# Homo sapiens ZBTB21 – Zinc finger and BTB domain-containing protein 21 [Q9ULJ3]

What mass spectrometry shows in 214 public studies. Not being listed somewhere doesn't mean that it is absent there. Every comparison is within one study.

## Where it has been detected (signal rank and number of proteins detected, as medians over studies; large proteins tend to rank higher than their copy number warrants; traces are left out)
skin-derived mast cells  #420 of 4100 (1 study)
colorectal cancer organoids  #1100 of 6400 (1 study)
D283 Med cells  #2300 of 9600 (1 study)
RKO cells  #2100 of 6500 (6 studies, 1000 to 3600)
SK-MEL-28 cells  #2800 of 11000 (1 study)
OCI-AML3 cells  #1600 of 2900 (1 study)
NCI-H929 cells  #2800 of 8500 (1 study)
colon cancer cells  #2400 of 6100 (1 study)
U937 cells  #2700 of 7300 (1 study)
GSC456 glioblastoma stem cells  #2800 of 7000 (1 study)
fibroblasts (Homo sapiens with Murine respirovirus)  #2900 of 7300 (1 study)
1321N1 cells  #3600 of 11000 (1 study)
HFFF-TERT fibroblasts (Homo sapiens with Human betaherpesvirus 5)  #3100 of 7800 (1 study)
RC-K8 cells  #3200 of 7800 (1 study)
BT-20 cells  #3300 of 8100 (1 study)
JJN-3 cells  #3300 of 8400 (1 study)
TIG-3 cells  #3000 of 6700 (1 study)
LS180 cells  #3900 of 11000 (1 study)
T-ALL cells  #3300 of 7500 (1 study)
Ramos cells  #3200 of 6800 (1 study)
MM.1S cells  #3300 of 7000 (3 studies, 3000 to 3300)
MDA-MB-468 cells  #4100 of 11000 (1 study)
MD55A3 cells  #3500 of 7700 (1 study)
urothelial cells (Homo sapiens with BK polyomavirus)  #3500 of 7500 (1 study)
urothelial cells  #3500 of 7500 (1 study)
soleus muscle  #3100 of 5800 (1 study)
foreskin fibroblasts  #3800 of 9000 (1 study)
SK-BR-3 cells  #3200 of 5700 (2 studies, 2800 to 3600)
MAST109 cells  #4000 of 8700 (1 study)
A375 cells  #3800 of 7900 (2 studies, 2200 to 5500)
OVCAR-3 cells  #3700 of 7300 (1 study)
NCI-H660 cells  #4300 of 9500 (1 study)
MOLT-4 cells  #3400 of 6100 (1 study)
Mast97 cells  #4100 of 8700 (1 study)
KCNR cells  #4100 of 8700 (1 study)
LP-1 cells  #4000 of 8100 (1 study)
OV81.2 cells  #3800 of 7200 (1 study)
SaOS-2 cells  #3800 of 7000 (1 study)
osteosarcoma cells  #3800 of 7100 (1 study)
A2780 cells  #3900 of 7300 (1 study)
melanoma cells  #3900 of 7400 (1 study)
fibroblasts  #3900 of 7500 (2 studies, 2900 to 4900)
OCI-Ly1 cells  #4100 of 7900 (1 study)
renal proximal tubular epithelial cells  #4100 of 7500 (1 study)
renal proximal tubular epithelial cells (Homo sapiens with BK polyomavirus)  #4100 of 7500 (1 study)
HEK293T cells  #4000 of 7300 (15 studies, middle half 3200 to 4800)
HMC3 cells  #4300 of 8100 (2 studies, 3700 to 4800)
peripheral blood leukemia cells  #3500 of 5500 (1 study)
RPMI 8226 cells  #3300 of 4900 (1 study)
SUM159PT cells  #3800 of 6400 (3 studies, 3000 to 4500)
HFFF-TERT fibroblasts (Homo sapiens with human cytomegalovirus)  #4100 of 7300 (1 study)
giant cell tumor of bone cells  #4100 of 7000 (1 study)
NALM-6 cells  #4400 of 8100 (1 study)
K562 cells  #4100 of 7100 (5 studies, 3800 to 5000)
bone marrow mesenchymal stem cells  #4200 of 7100 (1 study)
U-87 MG cells  #4400 of 7900 (2 studies, 4000 to 4800)
LPS141 cells  #4100 of 6600 (1 study)
HEK293 cells  #4200 of 7200 (16 studies, middle half 3400 to 5000)
KM12 cells  #4100 of 6700 (1 study)
Jurkat cells  #4400 of 7700 (3 studies, 2900 to 4600)
cultured breast cell line  #4200 of 6900 (1 study)
1BR3-hTERT cells  #4300 of 7400 (1 study)
pancreatic cancer cells  #4200 of 7000 (2 studies)
CD34+ hematopoietic stem/progenitor cells  #4200 of 7000 (1 study)
HCT116 cells  #4300 of 7300 (12 studies, middle half 4000 to 4700)
LS174T cells  #3900 of 6000 (1 study)
BT-474 cells  #4000 of 6100 (3 studies, 3700 to 6000)
embryonic stem cells  #4800 of 9000 (3 studies, 4100 to 5700)
iPSC-derived neuronal cells  #4500 of 7600 (1 study)
SK-MEL-2 cells  #4200 of 6600 (1 study)
osteoblasts  #4300 of 7100 (1 study)
22Rv1 cells  #4500 of 7300 (1 study)
GAMG cells  #4500 of 7400 (1 study)
CD4+ T cells  #4600 of 7700 (1 study)
MCF7 cells  #4700 of 8000 (4 studies, 4000 to 6000)
MEL202 R625G-DEG cells  #4700 of 7900 (1 study)
KYSE-270 cells  #4800 of 8300 (1 study)
Flp-In T-REx 293 cells  #4900 of 8300 (1 study)
HAP1 cells  #4200 of 6400 (5 studies, 3300 to 5800)
PC-3 cells  #4700 of 7500 (4 studies, 4300 to 5100)
prostate cancer cells  #5300 of 9600 (1 study)
GP2d cells  #4400 of 6700 (1 study)
SH-SY5Y cells  #5300 of 9400 (5 studies, 4600 to 6700)
mesenchymal stem cells  #4800 of 7500 (1 study)
MIA PaCa-2 cells  #4800 of 7800 (2 studies, 4300 to 5400)
Huh7 cells  #5600 of 10000 (2 studies, 4900 to 6300)
cultured cancer cells  #5100 of 8300 (1 study)
iPSC-derived retinal pigment epithelium  #4900 of 7600 (1 study)
MFM223 and MDA-MB-231 cells  #4700 of 6900 (1 study)
OV231 cells  #4800 of 7200 (1 study)
HT-1080 cells  #5200 of 8200 (1 study)
SK-MEL-147 cells  #5100 of 8000 (1 study)
OPM-2 cells  #5200 of 8100 (1 study)
NCI-H1568 cells  #4900 of 7200 (1 study)
U2OS cells  #5400 of 8700 (3 studies, 4400 to 6900)
MDA-MB-231 cells  #5600 of 9400 (3 studies, 3200 to 5800)
HT-29 cells  #5000 of 7500 (1 study)
HepG2 cells  #5300 of 8200 (1 study)
HaCaT cells  #5400 of 8400 (1 study)
Merkel cell carcinoma xenograft tumor (Homo sapiens with Mus musculus)  #6200 of 11000 (1 study)
induced pluripotent stem cells  #5400 of 8000 (6 studies, 2000 to 6200)
PANC-1 cells  #5500 of 8400 (1 study)
SNU-C5 cells (Homo sapiens with Escherichia coli)  #5800 of 9100 (1 study)
colorectal tumor  #6100 of 10000 (1 study)
iPSC-derived cardiomyocytes  #5700 of 8600 (2 studies, 3900 to 7400)
LNCaP cells  #5800 of 8800 (1 study)
lymphoma cell lines  #5900 of 9100 (1 study)
SNU-C5 cells  #5600 of 8000 (1 study)
A549 cells (Homo sapiens with Influenza A virus)  #5800 of 8600 (1 study)
embryoid bodies  #6300 of 9500 (1 study)
T-REx-293 cells  #6200 of 8900 (1 study)

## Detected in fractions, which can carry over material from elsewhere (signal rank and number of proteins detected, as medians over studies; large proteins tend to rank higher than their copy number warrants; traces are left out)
HEK293F cells, nucleus  #1500 of 5100 (1 study)

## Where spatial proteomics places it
nucleus  U2OS cells, NCI-H1975 cells, NCI-H2009 cells, NCI-H727 cells, Flp-In 293 cells, CFBE41o- cells
high-density nucleosol, including ribosome  HCC827 cells, MCF7 cells, NCI-H322 cells, U251 cells

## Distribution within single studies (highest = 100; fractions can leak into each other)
biliary tract cancer cell lines 100, bone cancer cell lines 77, esophagus cancer cell lines 76, urinary tract cancer cells 75, down to kidney cancer cell lines 38
BT-20 cells 100, HCC1143 cells 97, MDA-MB-157 cells 86, SUM149PT cells 80, down to MCF7 cells 55
RPMI-8402 cells 100, MOLT-3 cells 89, P12-ICHIKAWA cells 84, MHH-CALL-2 cells 81, down to SEM cells 38
HCT116 cells 100, HEK293T cells 90, RPE1 cells 52, U2OS cells 52

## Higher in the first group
CR-1-31-B (10 nM, 36 h) vs DMSO, in human A375 melanoma cells: 1.6× (n=4)
hypoxia (1% O2, 1 week) vs normoxia (21% O2), in human HEK293 wild-type cells: 1.7× (n=3)
day 4 vs day 0 of neuronal differentiation, in H9 human embryonic stem cells differentiating into induced neurons by NGN2 induction: 1.4× (n=2)
day 6 vs day 0 of neuronal differentiation, in H9 human embryonic stem cells differentiating into induced neurons by NGN2 induction: 1.5× (n=2)
day 8 vs day 0 of neuronal differentiation, in H9 human embryonic stem cells differentiating into induced neurons by NGN2 induction: 1.4× (n=2)
day 10 vs day 0 of neuronal differentiation, in H9 human embryonic stem cells differentiating into induced neurons by NGN2 induction: 1.5× (n=2)
day 12 vs day 0 of neuronal differentiation, in H9 human embryonic stem cells differentiating into induced neurons by NGN2 induction: 1.4× (n=2)
iPSC 201B7 vs parental dermal fibroblasts, in human induced pluripotent stem cells 201B7 vs human dermal fibroblasts HDF1388 in culture: 1.9× (n=3)
day 4 of differentiation vs day 0 iPSCs, in human Ff-I01 iPSCs differentiated into hepatocyte-like cells in 2D culture: 2.3× (n=2)
day 7 of differentiation vs day 0 iPSCs, in human Ff-I01 iPSCs differentiated into hepatocyte-like cells in 2D culture: 1.7× (n=3)
large cell neuroendocrine carcinoma vs adenocarcinoma, in early-stage non-small cell lung cancer tumours: 1.3× (n=10)
tamoxifen-resistant (TAMR) vs parental, both serum-starved and unstimulated, in human MCF7 breast cancer cells: 1.5× (n=3)
JPH203 vs untreated, in human MIA PaCa-2 pancreatic cancer cells: 1.4× (n=3)
EZH2 inhibitor vs DMSO, in human OCI-Ly18 diffuse large B cell lymphoma cells: 1.5× (n=4)
rosiglitazone vs DMSO (8 days), in in vitro differentiated human SGBS adipocytes: 1.7× (n=3)
EL133 vs DMSO, in human U2OS cells: 2× (n=4)
EL133 vs Bardoxolone, in human U2OS cells: 1.9× (n=4)

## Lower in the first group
gemcitabine (20 nM, 24 h) vs untreated, in human A375 melanoma cells: 2× (n=3)
SARS-CoV-2 infection (24 h) vs mock, in human A549-ACE2 cells: 1.7× (n=4)
novel reassortant OROV infection vs mock, in brain organoids derived from human induced pluripotent stem cells: 2.5× (n=3)
cortical organoids (IDMA medium) vs undifferentiated iPSCs, in 10-week cortical organoids differentiated from human induced pluripotent stem cells vs human induced pluripotent stem cells (UCLiOO017-A-1 line): quantified only in iPSC (n=3)
menadione vs untreated, in human DU145 prostate cancer cells: 1.7× (n=4)
gefitinib-resistant HCC827/GR vs parental HCC827, in human HCC827 lung adenocarcinoma cells: 1.6× (n=3)
venetoclax-azacitidine resistant subline vs parental, in human HL-60 acute myeloid leukemia cells: 1.5× (n=4)
replicative senescent vs proliferative, in NP-40-soluble fraction of human IMR90 lung fibroblasts: 2× (n=4)
replicative senescent vs proliferative, both ATP-supplemented, in NP-40-soluble fraction of human IMR90 lung fibroblasts: 1.7× (n=4)
day 7 of neuronal induction vs undifferentiated iPSCs, in human iPSC-derived cells carrying doxycycline-inducible NGN2, cultured feeder-free: 1.5× (n=3)
day 14 of neuronal induction vs undifferentiated iPSCs, in human iPSC-derived cells carrying doxycycline-inducible NGN2, cultured feeder-free: 2.1× (n=3)
day 60 vs day 5 of maturation, cTnC D65A mutant, in human iPSC-derived cardiomyocytes: quantified only in D65A day 5 (n=3)
day 21 of differentiation vs day 0 iPSCs, in human Ff-I01 iPSCs differentiated into hepatocyte-like cells in 2D culture: 1.6× (n=3)
RMC-7977 (168 h) vs DMSO, in human PANC-1 pancreatic cancer cells: 1.5× (n=3)
JWJ-01-306 (3 days) vs DMSO, in human pancreatic ductal adenocarcinoma cells: 2.4× (n=3)
sotorasib plus JWJ-01-306 vs sotorasib alone (3 days), in human pancreatic ductal adenocarcinoma cells: 3.5× (n=3)
JWJ-01-306 (5 days) vs DMSO, in human pancreatic ductal adenocarcinoma cells: 3.4× (n=3)
sotorasib plus JWJ-01-306 vs sotorasib alone (5 days), in human pancreatic ductal adenocarcinoma cells: 2.9× (n=3)
vemurafenib-resistant vs vemurafenib-sensitive parental cells, in human RKO colon carcinoma cells: 1.9× (n=7)
differentiation for 10 days vs undifferentiated, wild type, in human SH-SY5Y neuroblastoma cells: 1.6× (n=3)
MVA infection (12 h) vs mock-infected (12 h), in PMA-differentiated human THP-1 macrophages: 1.5× (n=2)
MVA infection with cytosine arabinoside (12 h) vs mock-infected (12 h), in PMA-differentiated human THP-1 macrophages: 1.5× (n=2)
heat-inactivated MVA (12 h) vs mock-infected (12 h), in PMA-differentiated human THP-1 macrophages: 1.4× (n=2)

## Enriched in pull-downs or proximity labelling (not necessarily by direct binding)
FLAG-RSK3 pull-down vs empty FLAG vector pull-down, in anti-FLAG pull-downs from human 293GP cells: quantified only in FLAG-RSK3 (n=3)
BRD9-TurboID vs mCherry-TurboID control, in streptavidin pull-downs of biotinylated proteins from human A549 cells expressing BRD9-TurboID vs streptavidin pull-downs of biotinylated proteins from human A549 cells expressing mCherry-TurboID: 5.7× (n=3)
BirA*-TLK2 pull-down vs BirA* alone, in streptavidin pull-downs of biotinylated proteins from human AD-293 cells transiently expressing BirA* fusions, grown with biotin: 8.1× (n=9)
BirA*-METTL3 (N-terminal) pull-down vs BirA* alone, in streptavidin BioID pull-downs from human HEK293 T-REx Flp-In cells: 2.3× (n=4)
BirA*-METTL3 (N-terminal) pull-down vs NLS-BirA*, in streptavidin BioID pull-downs from human HEK293 T-REx Flp-In cells: 2.7× (n=4)
TurboID-PARP7 pull-down vs parental cells without TurboID, in streptavidin pull-downs of biotinylated proteins from human HAP1 cells: quantified only in TurboID-PARP7 (n=3)
wild-type iRhom2-3xHA pull-down vs GFP control, in anti-HA immunoprecipitates from human HEK293 cells stably expressing GFP or HA-tagged mouse iRhom2: quantified only in wild-type iRhom2 (n=3)
EHMT2-BirA*Flag pull-down vs BirA*Flag alone, in streptavidin pull-downs from human HEK293 cells: 16× (n=3)
BirA*Flag-tLT330 pull-down vs BirA*Flag alone, in streptavidin pull-downs from human HEK293 cells: 3.9× (n=3)
tLT330-BirA*Flag pull-down vs BirA*Flag alone, in streptavidin pull-downs from human HEK293 cells: 5.8× (n=3)
BirA*-CoREST1 pull-down vs BirA*-NLS, in streptavidin pull-downs from human HEK293T cells transiently expressing BirA* fusion proteins: 2.9× (n=3)
TRMT112-BirA* pull-down vs BirA* alone, in BioID streptavidin pull-downs from human HEK293T cells: 8.1× (n=5)
TRMT112-BirA* pull-down vs eGFP-BirA*, in BioID streptavidin pull-downs from human HEK293T cells: 11× (n=5)
ZNF746 miniTurbo pull-down (DMSO) vs NLS-miniTurbo control, in streptavidin pull-downs of biotinylated proteins from human HEK293T cells expressing miniTurbo fusions: quantified only in ZNF746 DMSO (n=3)
MYB ChIP vs IgG ChIP, both dTAG-treated, in ChIP pull-downs of crosslinked chromatin from human Jurkat cells: quantified only in dTAG MYB (n=4)
GFP-PRICKLE1 pull-down vs GFP alone, in anti-GFP pull-downs from human MDA-MB-231 breast cancer cells stably expressing GFP or GFP-PRICKLE1: quantified only in GFP-PRICKLE1 (n=2)
C/EBPα p42-BirA vs BirA alone, in neutravidin pull-downs of biotinylated proteins from human NB4 cells expressing BirA ligase: 7.7× (n=8)
C/EBPα p30-BirA vs BirA alone, in neutravidin pull-downs of biotinylated proteins from human NB4 cells expressing BirA ligase: 7× (n=4)
TurboID-TRIM52 pull-down vs TurboID-EGFP pull-down, both untreated, in streptavidin pull-downs of biotinylated proteins from human RKO cells expressing TurboID-TRIM52 vs streptavidin pull-downs of biotinylated proteins from human RKO cells expressing TurboID-EGFP: 4.1× (n=3)
NS5 BioID vs negative control, in BioID proximity-labelled proteins from human T-REx HEK293 cells: 5.1× (n=4)
myc-BirA*-TLE1 proximity labelling vs myc-BirA* alone, in streptavidin pull-downs from human U2OS cells expressing myc-BirA* constructs: 6.2× (n=2)
myc-BirA*-TLE3 proximity labelling vs myc-BirA* alone, in streptavidin pull-downs from human U2OS cells expressing myc-BirA* constructs: 6× (n=2)
TurboID-Δ133p53β pull-down vs TurboID alone, in streptavidin pull-downs from human U2OS Flp-In T-REx cells expressing TurboID fusions, induced with tetracycline for 24 h: 2.2× (n=3)
SUMO2/3 pull-down vs IgG control pull-down, vehicle-treated, in RIME chromatin pull-downs from human VCaP cells: quantified only in SUMO DMSO vehicle (n=3)

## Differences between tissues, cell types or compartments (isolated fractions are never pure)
nucleus vs cytosol, resting cells, in Homo sapiens CD4+ T cells: 2.7× higher (n=3)
nuclear fraction vs cytoplasmic fraction, in Homo sapiens HEK293F cells: 9.4× higher (n=4)
RKO cells vs iPSCs, in Homo sapiens: 2.4× higher (n=3)

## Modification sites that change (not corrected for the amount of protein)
S1003 phosphorylation (Q9ULJ3): 10% serum (10 min) vs untreated, in human BT-474 cells: 210× higher (n=4)
S1003 phosphorylation (Q9ULJ3): MRTX1257 (24 h) vs DMSO, in human MIA PaCa-2 pancreatic cancer cells: 1.3× lower (n=4)
S1003 phosphorylation (Q9ULJ3): additional 10% serum (10 min) vs untreated, in human SU-DHL-4 cells: 160× higher (n=4)
S1003 phosphorylation (Q9ULJ3): lipid-tethered Siglec-9 glycopolypeptide vs vehicle, both with LPS for 5 min, in CMAS knockout THP-1 macrophages stimulated with LPS: 1.4× higher (n=3)
S225 phosphorylation (Q9ULJ3): 10% serum (10 min) vs untreated, in human HaCaT cells: 3.5× higher (n=4)
S345 phosphorylation (Q9ULJ3): MRTX1257 (72 h) vs DMSO, in human NCI-H358 lung cancer cells: 1.3× lower (n=4)
S345 phosphorylation (Q9ULJ3): okadaic acid vs untreated, in human retinal pigment epithelial cells: 1.8× lower (n=3)
S345 phosphorylation (Q9ULJ3): 4 days vs 0 min of differentiation, in human pluripotent stem cells differentiating into cerebral organoids: 1.6× higher (n=4)
S348 phosphorylation (Q9ULJ3): 10% serum (10 min) vs untreated, in human DLD-1 cells: 53× higher (n=4)
S411 phosphorylation (Q9ULJ3): MRTX1257 (24 h) vs DMSO, in human NCI-H358 lung cancer cells: 1.3× lower (n=4)
S411 phosphorylation (Q9ULJ3): 10% serum (10 min) vs untreated, in human HaCaT cells: 2.3× higher (n=4)
S411 phosphorylation (Q9ULJ3): monkeypox virus infection (12 h) vs mock, in human foreskin fibroblast HFF-1 cells: 2.3× higher (n=5)
S411 phosphorylation (Q9ULJ3): monkeypox virus infection (24 h) vs mock, in human foreskin fibroblast HFF-1 cells: 2.5× higher (n=5)
S411 phosphorylation (Q9ULJ3): FGF4 (1 h) vs untreated, in human MCF-7 breast cancer cells: 2.4× higher (n=3)
S411 phosphorylation (Q9ULJ3): 2 µM rosiglitazone vs solvent control, in differentiated human SGBS adipocytes at day 12: 2.2× higher (n=4)
S411 phosphorylation (Q9ULJ3): differentiated adipocytes (solvent) vs preadipocytes, in differentiated human SGBS adipocytes at day 12 vs human SGBS preadipocytes: 2.4× lower (n=4)
S411 phosphorylation (Q9ULJ3): 4 days vs 0 min of differentiation, in human pluripotent stem cells differentiating into cerebral organoids: 1.6× higher (n=4)
S411 phosphorylation (Q9ULJ3): 8 days vs 0 min of differentiation, in human pluripotent stem cells differentiating into cerebral organoids: 1.5× higher (n=4)
S411 phosphorylation (Q9ULJ3): additional 10% serum (10 min) vs untreated, in human SU-DHL-4 cells: 1.7× higher (n=4)
S413 phosphorylation (Q9ULJ3): MRTX1257 (24 h) vs DMSO, in human MIA PaCa-2 pancreatic cancer cells: 1.7× lower (n=4)
S422 phosphorylation (Q9ULJ3): 10% serum (10 min) vs untreated, in human cardiac myocytes (HCM) in culture: 3.6× lower (n=4)
S422 phosphorylation (Q9ULJ3): 10% serum (10 min) vs untreated, in human DLD-1 cells: 2.4× lower (n=4)
S422 phosphorylation (Q9ULJ3): activation for 6 h vs unstimulated, in human Jurkat T cells: 1.6× lower (n=3)
S422 phosphorylation (Q9ULJ3): 10% serum (10 min) vs untreated, in human ML-1 cells: 3.1× lower (n=4)
S422 phosphorylation (Q9ULJ3): copanlisib plus subasumstat (24 h) vs vehicle control (24 h), in human pancreatic ductal adenocarcinoma cells: 1.7× lower (n=3)
S422 phosphorylation (Q9ULJ3): DYRK1A(WT)-SFB overexpression vs parental, in human RPE-1 retinal pigment epithelial cells: 2.5× lower (n=4)
S422 phosphorylation (Q9ULJ3): kinase-dead DYRK1A(K188R)-SFB vs wild-type DYRK1A-SFB overexpression, in human RPE-1 retinal pigment epithelial cells: 1.9× higher (n=4)
S422 phosphorylation (Q9ULJ3): ionizing irradiation vs untreated, RNA-Bee lysis, in human U2OS osteosarcoma cells: 5.9× lower (n=3)
S434 phosphorylation (Q9ULJ3): HBSS starvation (1 h) vs fed DMEM, in human A549 cells: 3.9× higher (n=6)
S434 phosphorylation (Q9ULJ3): cisplatin for 24 h vs untreated, V5-CT45 cells, in human OVCAR5 ovarian cancer cells: quantified only in CT45 cisplatin 24h (n=4)
S435 phosphorylation (Q9ULJ3): okadaic acid vs untreated, in human retinal pigment epithelial cells: 1.4× lower (n=3)
S435 phosphorylation (Q9ULJ3): DYRK1A(WT)-SFB overexpression vs parental, in human RPE-1 retinal pigment epithelial cells: 1.8× lower (n=4)
S435 phosphorylation (Q9ULJ3): kinase-dead DYRK1A(K188R)-SFB vs wild-type DYRK1A-SFB overexpression, in human RPE-1 retinal pigment epithelial cells: 1.4× higher (n=4)
S507 phosphorylation (Q9ULJ3): SARS-CoV-2 infection (24 h) vs mock, in human A549-ACE2 cells: 1.9× lower (n=3)
S714 phosphorylation (Q9ULJ3): 30 min anti-IgM stimulation vs unstimulated, both with DMSO solvent, in human BL-2 Burkitt lymphoma cells: 1.3× higher (n=2)
S714 phosphorylation (Q9ULJ3): 10% serum (10 min) vs untreated, in human cardiac myocytes (HCM) in culture: 1.7× higher (n=4)
S714 phosphorylation (Q9ULJ3): 10% serum (10 min) vs untreated, in human DLD-1 cells: 1.5× higher (n=4)
S714 phosphorylation (Q9ULJ3): MRTX1257 (24 h) vs DMSO, in human NCI-H358 lung cancer cells: 1.4× lower (n=4)
S714 phosphorylation (Q9ULJ3): monkeypox virus infection (12 h) vs mock, in human foreskin fibroblast HFF-1 cells: 1.7× higher (n=5)
S714 phosphorylation (Q9ULJ3): activation for 15 min vs unstimulated, in human Jurkat T cells: 1.6× higher (n=3)
S714 phosphorylation (Q9ULJ3): activation for 6 h vs unstimulated, in human Jurkat T cells: 1.9× higher (n=3)
S714 phosphorylation (Q9ULJ3): MRTX1257 (24 h) vs DMSO, in human MIA PaCa-2 pancreatic cancer cells: 1.6× lower (n=4)
S714 phosphorylation (Q9ULJ3): DYRK1B-SFB overexpression (doxycycline, 36 h) vs DYRK1B control line, in human RPE1 epithelial cells: 1.5× lower (n=2)
S714 phosphorylation (Q9ULJ3): DYRK1A(WT)-SFB overexpression vs parental, in human RPE-1 retinal pigment epithelial cells: 2.2× lower (n=4)
S714 phosphorylation (Q9ULJ3): kinase-dead DYRK1A(K188R)-SFB vs wild-type DYRK1A-SFB overexpression, in human RPE-1 retinal pigment epithelial cells: 2.2× higher (n=4)
S981 phosphorylation (Q9ULJ3): 10% serum (10 min) vs untreated, in human DLD-1 cells: 1.6× lower (n=4)
S983 phosphorylation (Q9ULJ3): 10% serum (10 min) vs untreated, in human DLD-1 cells: 1.6× lower (n=4)
T1005 phosphorylation (Q9ULJ3): MRTX1257 (24 h) vs DMSO, in human MIA PaCa-2 pancreatic cancer cells: 1.5× lower (n=4)
T431 phosphorylation (Q9ULJ3): HBSS starvation (1 h) vs fed DMEM, in human A549 cells: 4× higher (n=6)
T431 phosphorylation (Q9ULJ3): rapamycin (1 h) vs untreated in DMEM, in human A549 cells: 3× higher (n=6)
T431 phosphorylation (Q9ULJ3): 10% serum (10 min) vs untreated, in human cardiac myocytes (HCM) in culture: 18× lower (n=4)
T431 phosphorylation (Q9ULJ3): Salmonella infection for 2 h vs 30 min, in human HCT116 cells: 1.9× higher (n=3)
T431 phosphorylation (Q9ULJ3): cisplatin for 24 h vs untreated, V5-CT45 cells, in human OVCAR5 ovarian cancer cells: 1.5× lower (n=4)
T431 phosphorylation (Q9ULJ3): vvDD-IL2 vaccinia virus infection vs mock, in human PANC-1 pancreatic carcinoma cells: 1.5× higher (n=4)
T431 phosphorylation (Q9ULJ3): copanlisib (24 h) vs vehicle control (24 h), in human pancreatic ductal adenocarcinoma cells: 1.9× higher (n=3)
T431 phosphorylation (Q9ULJ3): copanlisib plus subasumstat (24 h) vs vehicle control (24 h), in human pancreatic ductal adenocarcinoma cells: 1.7× higher (n=3)